**Rpn7 – 26S proteasome non-ATPase regulatory subunit 6 in Drosophila melanogaster [Q9V3G7]**

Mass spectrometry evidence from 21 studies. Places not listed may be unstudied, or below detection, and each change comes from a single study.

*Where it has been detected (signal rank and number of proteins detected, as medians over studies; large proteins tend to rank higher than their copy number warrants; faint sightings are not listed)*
• preblastoderm embryo extract  rank 110 of 2500 (1 study)
• S2R+ cells  rank 260 of 4200 (1 study)
• embryo  rank 190 of 1600 (1 study)
• prepupa  rank 420 of 6900 (1 study)
• testis  rank 520 of 5700 (1 study)
• larva  rank 650 of 5100 (2 studies, 590 to 710)
• trachea  rank 240 of 700 (1 study)
• S2 cells  rank 370 of 1400 (1 study)
• whole body  rank 580 of 3100 (3 studies, 450 to 720)
• S2 cells (Drosophila melanogaster with Cricket paralysis virus)  rank 380 of 1400 (1 study)
• head  rank 760 of 4600 (4 studies, 400 to 910)
• flight muscle  rank 580 of 2200 (1 study)
• midgut  rank 460 of 1400 (3 studies, 400 to 520)
• male accessory gland  rank 980 of 1600 (1 study)

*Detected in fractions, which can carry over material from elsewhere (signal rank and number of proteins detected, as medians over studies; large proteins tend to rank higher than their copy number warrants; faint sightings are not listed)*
• L2-4 cells, cytoplasm  rank 300 of 3300 (1 study)
• L2-4 cells, membranes  rank 410 of 3900 (1 study)
• L2-4 cells, soluble nuclear extract  rank 530 of 3800 (1 study)
• L2-4 cells, chromatin  rank 640 of 3400 (1 study)

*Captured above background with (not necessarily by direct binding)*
• GFP-Muskelin pull-down vs non-transgenic control pull-down, in anti-GFP pull-downs from 0-2 hour old Drosophila melanogaster embryos: quantified only in GFP-Muskelin (n=2)
• anti-dCoREST pull-down vs IgG control, in anti-dCoREST pull-downs from nuclear extracts of Drosophila melanogaster S2 cells: 5.4-fold (n=4)